== COMT Catechol O-methyltransferase, Sus scrofa [Q99028] ==

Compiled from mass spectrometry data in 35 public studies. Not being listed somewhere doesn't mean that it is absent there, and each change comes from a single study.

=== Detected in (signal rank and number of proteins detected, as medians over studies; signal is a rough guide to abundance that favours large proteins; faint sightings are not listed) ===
- pancreas — no. 330 of 6500 (2 studies, 150 to 520)
- jejunum — no. 160 of 1300 (1 study)
- liver — no. 270 of 3700 (2 studies, 67 to 480)
- cerebral cortex — no. 340 of 4600 (1 study)
- left ventricle — no. 370 of 5000 (1 study)
- left atrium — no. 390 of 5200 (1 study)
- right ventricle — no. 410 of 5000 (1 study)
- right atrium — no. 460 of 5200 (1 study)
- peripheral blood mononuclear cells — no. 350 of 2800 (1 study)
- kidney — no. 380 of 3300 (1 study)
- jejunum (Sus scrofa domesticus with Porcine epidemic diarrhea virus) — no. 250 of 1300 (1 study)
- lung lower lobe — no. 400 of 3200 (1 study)
- longissimus dorsi muscle — no. 510 of 5100 (1 study)
- lung upper lobe — no. 410 of 2900 (1 study)
- heart left ventricle — no. 370 of 2400 (2 studies, 370 to 380)
- jejunum — no. 470 of 3500 (1 study)
- lung — no. 560 of 4600 (1 study)
- retina — no. 210 of 630 (2 studies, 190 to 230)
- heart — no. 330 of 1400 (1 study)
- lung — no. 600 of 4200 (2 studies, 450 to 750)
- pancreatic ductal organoids — no. 990 of 8300 (1 study)
- caudate nucleus — no. 830 of 5100 (1 study)
- artery — no. 540 of 2100 (1 study)
- stomach pylorus — no. 650 of 3000 (1 study)
- breast — no. 600 of 2200 (1 study)
- airway leukocytes — no. 640 of 2400 (1 study)
- duodenum — no. 830 of 3500 (1 study)
- cecum — no. 840 of 3500 (1 study)
- heart — no. 760 of 2400 (1 study)
- endometrium — no. 1200 of 5100 (1 study)
- ileum — no. 1000 of 3300 (1 study)
- anterior pituitary cells — no. 1400 of 6400 (1 study)
- skeletal muscle — no. 800 of 1900 (2 studies, 420 to 1200)
- fermented sausage (Sus scrofa with Lactococcus lactis) — no. 830 of 1900 (1 study)
- glomerulus — no. 830 of 1400 (1 study)
- proximal colon — no. 1300 of 3500 (1 study)
- distal colon — no. 1300 of 3200 (1 study)
- granulosa cells — no. 1400 of 3700 (2 studies, 720 to 2200)
- pituitary gland — no. 2000 of 6400 (1 study)
- IPEC-J2 cells — no. 1300 of 2000 (1 study)
- IPEC-J2 cells (Sus scrofa with Salmonella enterica) — no. 1400 of 2100 (1 study)

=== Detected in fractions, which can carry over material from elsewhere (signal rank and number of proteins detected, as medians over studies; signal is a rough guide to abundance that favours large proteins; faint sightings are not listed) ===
- kidney, cytosol — no. 23 of 1600 (1 study)
- liver, cytosol — no. 25 of 1300 (1 study)
- liver, microsomes — no. 36 of 1800 (1 study)
- liver, microsomes — no. 110 of 1600 (1 study)
- artery, decellularized extracellular matrix — no. 480 of 2400 (1 study)

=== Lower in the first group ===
- PEDV infection vs uninfected control [jejunum of 7-day-old piglets]: 1.6-fold (n=7)
- postnatal day 7 vs adult [liver microsomes of Göttingen minipigs]: 4.3-fold (n=4)
- postnatal day 3 vs adult [liver microsomes of Göttingen minipigs]: 21-fold (n=4)
- postnatal day 1 vs adult [liver microsomes of Göttingen minipigs]: 24-fold (n=4)
- gestational day 108 vs adult [liver microsomes of Göttingen minipigs]: 24-fold (n=4)
- 6 months vs 0 months old, large-body Lijiang pigs [longissimus dorsi muscle of large-body Lijiang pigs]: 2-fold (n=3)
- 6 months vs 0 months old, small-body Lijiang pigs [longissimus dorsi muscle of small-body Lijiang pigs]: 1.7-fold (n=3)

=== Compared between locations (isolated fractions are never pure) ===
- jejunum vs proximal colon [gastrointestinal mucus of adult pig]: 1.4-fold higher (n=3)